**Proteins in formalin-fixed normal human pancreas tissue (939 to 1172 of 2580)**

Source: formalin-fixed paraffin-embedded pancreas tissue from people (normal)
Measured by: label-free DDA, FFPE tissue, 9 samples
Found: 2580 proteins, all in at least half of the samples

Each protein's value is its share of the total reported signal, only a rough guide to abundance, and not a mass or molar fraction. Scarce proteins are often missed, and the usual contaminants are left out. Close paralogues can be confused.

| gene | description | abundance (%) |
| --- | --- | --- |
| GPD2 | Glycerol-3-phosphate dehydrogenase, mitochondrial | 0.014 |
| CLTA | Clathrin light chain A | 0.014 |
| NUDC | Nuclear migration protein nudC | 0.014 |
| DCN | Decorin | 0.014 |
| TOMM70 | Mitochondrial import receptor subunit TOM70 | 0.014 |
| SUB1 | Activated RNA polymerase II transcriptional coactivator p15 | 0.014 |
| ETF1 | Eukaryotic peptide chain release factor subunit 1 | 0.014 |
| UPF1 | Regulator of nonsense transcripts 1 | 0.014 |
| SCRN1 | Secernin-1 | 0.014 |
| ANP32A | Acidic leucine-rich nuclear phosphoprotein 32 family member A | 0.014 |
| IGHG4 | Immunoglobulin heavy constant gamma 4 | 0.014 |
| SDHB | Succinate dehydrogenase [ubiquinone] iron-sulfur subunit, mitochondrial | 0.014 |
| DDX5 | Probable ATP-dependent RNA helicase DDX5 | 0.014 |
| SERPINH1 | Serpin H1 | 0.014 |
| UQCRB | Cytochrome b-c1 complex subunit 7 | 0.014 |
| ACADSB | Short/branched chain specific acyl-CoA dehydrogenase, mitochondrial | 0.014 |
| MAPRE1 | Microtubule-associated protein RP/EB family member 1 | 0.014 |
| PCMT1 | Protein-L-isoaspartate(D-aspartate) O-methyltransferase | 0.014 |
| CELA2B | Chymotrypsin-like elastase family member 2B | 0.014 |
| PTGES3 | Prostaglandin E synthase 3 | 0.014 |
| UFC1 | Ubiquitin-fold modifier-conjugating enzyme 1 | 0.013 |
| GCG | Pro-glucagon | 0.013 |
| PSMB3 | Proteasome subunit beta type-3 | 0.013 |
| CSRP1 | Cysteine and glycine-rich protein 1 | 0.013 |
| FBL | rRNA 2'-O-methyltransferase fibrillarin | 0.013 |
| PLIN3 | Perilipin-3 | 0.013 |
| TUBA4A | Tubulin alpha-4A chain | 0.013 |
| EIF3H | Eukaryotic translation initiation factor 3 subunit H | 0.013 |
| GORASP2 | Golgi reassembly-stacking protein 2 | 0.013 |
| SACM1L | Phosphatidylinositol-3-phosphatase SAC1 | 0.013 |
| CHCHD3 | MICOS complex subunit MIC19 | 0.013 |
| TMED4 | Transmembrane emp24 domain-containing protein 4 | 0.013 |
| FABP5 | Fatty acid-binding protein 5 | 0.013 |
| NDUFA5 | NADH dehydrogenase [ubiquinone] 1 alpha subcomplex subunit 5 | 0.013 |
| ABHD10 | Palmitoyl-protein thioesterase ABHD10, mitochondrial | 0.013 |
| COL1A1 | Collagen alpha-1(I) chain | 0.013 |
| PREB | Guanine nucleotide-exchange factor SEC12 | 0.013 |
| SNX2 | Sorting nexin-2 | 0.013 |
| DNM2 | Dynamin-2 | 0.013 |
| ADD1 | Alpha-adducin | 0.013 |
| GDI1 | Rab GDP dissociation inhibitor alpha | 0.013 |
| SSR3 | Translocon-associated protein subunit gamma | 0.013 |
| DPP3 | Dipeptidyl peptidase 3 | 0.013 |
| HAGH | Hydroxyacylglutathione hydrolase, mitochondrial | 0.013 |
| TUBB6 | Tubulin beta-6 chain | 0.013 |
| AZGP1 | Zinc-alpha-2-glycoprotein | 0.013 |
| GC | Vitamin D-binding protein | 0.013 |
| RUVBL1 | RuvB-like 1 | 0.013 |
| U2AF2 | Splicing factor U2AF 65 kDa subunit | 0.013 |
| SAR1B | Small COPII coat GTPase SAR1B | 0.013 |
| TXNRD2 | thioredoxin-disulfide reductase (NADPH) | 0.013 |
| NIT1 | Deaminated glutathione amidase | 0.013 |
| COX6B1 | Cytochrome c oxidase subunit 6B1 | 0.013 |
| S100A4 | Protein S100-A4 | 0.013 |
| NDRG1 | Protein NDRG1 | 0.013 |
| INS | Insulin | 0.013 |
| GLS | Glutaminase kidney isoform, mitochondrial | 0.013 |
| RAC2 | Ras-related C3 botulinum toxin substrate 2 | 0.013 |
| STT3B | Dolichyl-diphosphooligosaccharide--protein glycosyltransferase subunit STT3B | 0.013 |
| ACAD9 | Complex I assembly factor ACAD9, mitochondrial | 0.013 |
| NCKAP1 | Nck-associated protein 1 | 0.013 |
| SSB | Lupus La protein | 0.012 |
| STOML2 | Stomatin-like protein 2, mitochondrial | 0.012 |
| NDUFA10 | NADH dehydrogenase [ubiquinone] 1 alpha subcomplex subunit 10, mitochondrial | 0.012 |
| B2R7S0 | cDNA, FLJ93576, highly similar to Homo sapiens arylsulfatase E (chondrodysplasia punctata 1) (ARSE), mRNA | 0.012 |
| NADK2 | NAD kinase 2, mitochondrial | 0.012 |
| NOP56 | Nucleolar protein 56 | 0.012 |
| TPM1 | Tropomyosin 1 | 0.012 |
| DHRS7 | Dehydrogenase/reductase SDR family member 7 | 0.012 |
| TAF15 | TATA-binding protein-associated factor 2N | 0.012 |
| SFXN1 | Sideroflexin-1 | 0.012 |
| SCARB2 | Lysosome membrane protein 2 | 0.012 |
| CAPZA2 | F-actin-capping protein subunit alpha-2 | 0.012 |
| THY1 | Thy-1 membrane glycoprotein | 0.012 |
| RGN | Regucalcin | 0.012 |
| DYNC1I2 | Cytoplasmic dynein 1 intermediate chain 2 | 0.012 |
| HPRT1 | Hypoxanthine-guanine phosphoribosyltransferase | 0.012 |
| HMGB2 | High mobility group protein B2 | 0.012 |
| EIF2A | Eukaryotic translation initiation factor 2A | 0.012 |
| ITGB1 | Integrin beta-1 | 0.012 |
| GTF2I | General transcription factor II-I | 0.012 |
| HSPB6 | Heat shock protein beta-6 | 0.012 |
| PAFAH1B2 | Platelet-activating factor acetylhydrolase IB subunit alpha2 | 0.012 |
| PSMD14 | 26S proteasome non-ATPase regulatory subunit 14 | 0.012 |
| S100A8 | Protein S100-A8 | 0.012 |
| ABCF1 | ATP-binding cassette sub-family F member 1 | 0.012 |
| CRELD2 | Protein disulfide isomerase CRELD2 | 0.012 |
| AGR2 | Anterior gradient protein 2 homolog | 0.012 |
| NIT2 | Omega-amidase NIT2 | 0.012 |
| ALG2 | Alpha-1,3/1,6-mannosyltransferase ALG2 | 0.012 |
| HSD17B11 | Estradiol 17-beta-dehydrogenase 11 | 0.012 |
| NAMPT | Nicotinamide phosphoribosyltransferase | 0.012 |
| SPCS3 | Signal peptidase complex subunit 3 | 0.012 |
| CALD1 | Caldesmon | 0.012 |
| TMED3 | Transmembrane emp24 domain-containing protein 3 | 0.012 |
| COMT | Catechol O-methyltransferase | 0.012 |
| PDLIM1 | PDZ and LIM domain protein 1 | 0.012 |
| DDX6 | Probable ATP-dependent RNA helicase DDX6 | 0.012 |
| MAT1A | S-adenosylmethionine synthase isoform type-1 | 0.012 |
| MTAP | S-methyl-5'-thioadenosine phosphorylase | 0.012 |
| ASAH1 | ceramidase | 0.012 |
| CAPG | Macrophage-capping protein | 0.012 |
| CNN3 | Calponin-3 | 0.012 |
| AGL | Glycogen debranching enzyme | 0.012 |
| SLC25A20 | Mitochondrial carnitine/acylcarnitine carrier protein | 0.012 |
| CMAS | N-acylneuraminate cytidylyltransferase | 0.012 |
| PLPBP | Pyridoxal phosphate homeostasis protein | 0.012 |
| APOA4 | Apolipoprotein A-IV | 0.011 |
| CKB | Creatine kinase B-type | 0.011 |
| NDUFA4 | Cytochrome c oxidase subunit NDUFA4 | 0.011 |
| SNRPB | Small nuclear ribonucleoprotein-associated proteins B and B' | 0.011 |
| VDAC3 | Non-selective voltage-gated ion channel VDAC3 | 0.011 |
| TES | Testin | 0.011 |
| MYH14 | Myosin-14 | 0.011 |
| GALK1 | Galactokinase | 0.011 |
| BANF1 | Barrier-to-autointegration factor | 0.011 |
| ILK | Scaffold protein ILK | 0.011 |
| KCTD12 | BTB/POZ domain-containing protein KCTD12 | 0.011 |
| MCTS1 | Malignant T-cell-amplified sequence 1 | 0.011 |
| NUDT21 | Cleavage and polyadenylation specificity factor subunit 5 | 0.011 |
| MPI | Mannose-6-phosphate isomerase | 0.011 |
| FDXR | NADPH:adrenodoxin oxidoreductase, mitochondrial | 0.011 |
| MTARC2 | Mitochondrial amidoxime reducing component 2 | 0.011 |
| COX6C | Cytochrome c oxidase subunit 6C | 0.011 |
| ARL8A | ADP-ribosylation factor-like protein 8A | 0.011 |
| TARDBP | TAR DNA-binding protein 43 | 0.011 |
| CTSB | Cathepsin B | 0.011 |
| HSDL2 | Hydroxysteroid dehydrogenase-like protein 2 | 0.011 |
| ASS1 | Argininosuccinate synthase | 0.011 |
| PURA | Transcriptional activator protein Pur-alpha | 0.011 |
| TINAGL1 | Tubulointerstitial nephritis antigen-like | 0.011 |
| MYO1B | Unconventional myosin-Ib | 0.011 |
| MIA3 | Transport and Golgi organization protein 1 homolog | 0.011 |
| ITGA6 | Integrin alpha-6 | 0.011 |
| CLINT1 | Clathrin interactor 1 | 0.011 |
| NAXE | NAD(P)H-hydrate epimerase | 0.011 |
| EIF3M | Eukaryotic translation initiation factor 3 subunit M | 0.011 |
| ACOT1/ACOT2 | Acyl-coenzyme A thioesterase 1 | 0.011 |
| ARL1 | ADP-ribosylation factor-like protein 1 | 0.011 |
| GIPC2 | PDZ domain-containing protein GIPC2 | 0.011 |
| AOC3 | Amine oxidase [copper-containing] 3 | 0.011 |
| NIPSNAP1 | Protein NipSnap homolog 1 | 0.011 |
| HACD3 | Very-long-chain (3R)-3-hydroxyacyl-CoA dehydratase 3 | 0.011 |
| PAPSS2 | Bifunctional 3'-phosphoadenosine 5'-phosphosulfate synthase 2 | 0.011 |
| SF3A1 | Splicing factor 3A subunit 1 | 0.011 |
| SEC16A | Protein transport protein Sec16A | 0.011 |
| LAMP1 | Lysosome-associated membrane glycoprotein 1 | 0.011 |
| SSBP1 | Single-stranded DNA-binding protein, mitochondrial | 0.011 |
| SRP14 | Signal recognition particle 14 kDa protein | 0.011 |
| EIF3K | Eukaryotic translation initiation factor 3 subunit K | 0.011 |
| HNRNPH3 | Heterogeneous nuclear ribonucleoprotein H3 | 0.011 |
| VIL1 | Villin-1 | 0.011 |
| SH3BGRL | Adapter SH3BGRL | 0.011 |
| CP | Ceruloplasmin | 0.011 |
| SAMM50 | Sorting and assembly machinery component 50 homolog | 0.011 |
| SNRPD2 | Small nuclear ribonucleoprotein Sm D2 | 0.011 |
| PLG | Plasminogen | 0.011 |
| G3BP1 | Ras GTPase-activating protein-binding protein 1 | 0.011 |
| PSMC3 | 26S proteasome regulatory subunit 6A | 0.011 |
| RDX | Radixin | 0.011 |
| NDUFA8 | NADH dehydrogenase [ubiquinone] 1 alpha subcomplex subunit 8 | 0.011 |
| UMPS | Uridine 5'-monophosphate synthase | 0.011 |
| SRRM2 | Serine/arginine repetitive matrix protein 2 | 0.011 |
| BORCS6 | BLOC-1-related complex subunit 6 | 0.011 |
| STRAP | Serine-threonine kinase receptor-associated protein | 0.011 |
| MYO1D | Unconventional myosin-Id | 0.01 |
| USP14 | Ubiquitin carboxyl-terminal hydrolase 14 | 0.01 |
| SRSF6 | Serine/arginine-rich splicing factor 6 | 0.01 |
| VPS26A | Vacuolar protein sorting-associated protein 26A | 0.01 |
| UCHL3 | Ubiquitin carboxyl-terminal hydrolase isozyme L3 | 0.01 |
| ALYREF | THO complex subunit 4 | 0.01 |
| BUB3 | Mitotic checkpoint protein BUB3 | 0.01 |
| ISYNA1 | Inositol-3-phosphate synthase 1 | 0.01 |
| ALDH16A1 | Aldehyde dehydrogenase family 16 member A1 | 0.01 |
| RPL22L1 | Ribosomal protein eL22-like | 0.01 |
| NDUFA6 | NADH dehydrogenase [ubiquinone] 1 alpha subcomplex subunit 6 | 0.01 |
| STOM | Stomatin | 0.01 |
| STAT3 | Signal transducer and activator of transcription 3 | 0.01 |
| CTBP1 | C-terminal-binding protein 1 | 0.01 |
| TMEM43 | Transmembrane protein 43 | 0.01 |
| PSMD12 | 26S proteasome non-ATPase regulatory subunit 12 | 0.01 |
| ACOT9 | Acyl-coenzyme A thioesterase 9, mitochondrial | 0.01 |
| HINT2 | Adenosine 5'-monophosphoramidase HINT2 | 0.01 |
| RBP4 | Retinol-binding protein 4 | 0.01 |
| UBQLN1 | Ubiquilin-1 | 0.01 |
| LPP | Lipoma-preferred partner | 0.01 |
| OPA1 | Dynamin-like GTPase OPA1, mitochondrial | 0.01 |
| SARNP | SAP domain-containing ribonucleoprotein | 0.01 |
| B4DLN1 | Mitochondrial dicarboxylate carrier | 0.01 |
| COPS4 | COP9 signalosome complex subunit 4 | 0.01 |
| ECHDC3 | Enoyl-CoA hydratase domain-containing protein 3, mitochondrial | 0.01 |
| PRRC1 | Protein PRRC1 | 0.01 |
| GALNT2 | Polypeptide N-acetylgalactosaminyltransferase 2 | 0.01 |
| CAD | Multifunctional protein CAD | 0.01 |
| ATP13A1 | Endoplasmic reticulum transmembrane helix translocase | 0.01 |
| EMC1 | ER membrane protein complex subunit 1 | 0.01 |
| SLC25A4 | ADP/ATP translocase 1 | 0.01 |
| EIF1 | Eukaryotic translation initiation factor 1 | 0.01 |
| HEXB | Beta-hexosaminidase subunit beta | 0.01 |
| NIPSNAP3A | Protein NipSnap homolog 3A | 0.0099 |
| ATP5ME | ATP synthase F(0) complex subunit e, mitochondrial | 0.0099 |
| PTER | N-acetyltaurine hydrolase | 0.0099 |
| CIRBP | Cold-inducible RNA-binding protein | 0.0099 |
| APEH | Acylamino-acid-releasing enzyme | 0.0099 |
| PRKRA | Interferon-inducible double-stranded RNA-dependent protein kinase activator A | 0.0098 |
| TXNL1 | Thioredoxin-like protein 1 | 0.0098 |
| CDV3 | Protein CDV3 homolog | 0.0098 |
| F13A1 | Coagulation factor XIII A chain | 0.0098 |
| CLTB | Clathrin light chain B | 0.0098 |
| LETM1 | Mitochondrial proton/calcium exchanger protein | 0.0098 |
| PAFAH1B1 | Platelet-activating factor acetylhydrolase IB subunit beta | 0.0098 |
| PDIA5 | Protein disulfide-isomerase A5 | 0.0098 |
| SCCPDH | Saccharopine dehydrogenase-like oxidoreductase | 0.0098 |
| PPP1CB | Serine/threonine-protein phosphatase PP1-beta catalytic subunit | 0.0097 |
| PNPO | Pyridoxine-5'-phosphate oxidase | 0.0097 |
| PDCD6 | Programmed cell death protein 6 | 0.0097 |
| VAPB | Vesicle-associated membrane protein-associated protein B/C | 0.0097 |
| RO60 | RNA-binding protein RO60 | 0.0097 |
| EIF4E | Eukaryotic translation initiation factor 4E | 0.0097 |
| ERGIC1 | Endoplasmic reticulum-Golgi intermediate compartment protein 1 | 0.0097 |
| IDH3B | Isocitrate dehydrogenase [NAD] subunit beta, mitochondrial | 0.0096 |
| AHSA1 | Activator of 90 kDa heat shock protein ATPase homolog 1 | 0.0096 |
| CCAR2 | Cell cycle and apoptosis regulator protein 2 | 0.0096 |
| NDUFB9 | NADH dehydrogenase [ubiquinone] 1 beta subcomplex subunit 9 | 0.0096 |
| PTPA | Serine/threonine-protein phosphatase 2A activator | 0.0096 |
| ACP1 | Low molecular weight phosphotyrosine protein phosphatase | 0.0096 |
| CTRB1 | Chymotrypsinogen B | 0.0095 |
| ELAVL1 | ELAV-like protein 1 | 0.0095 |
| SNRPD3 | Small nuclear ribonucleoprotein Sm D3 | 0.0095 |
| CASK | Peripheral plasma membrane protein CASK | 0.0095 |
| AFG3L2 | Mitochondrial inner membrane m-AAA protease component AFG3L2 | 0.0095 |
| ISOC1 | Isochorismatase domain-containing protein 1 | 0.0094 |
| EIF6 | Eukaryotic translation initiation factor 6 | 0.0094 |
| ASL | Argininosuccinate lyase | 0.0094 |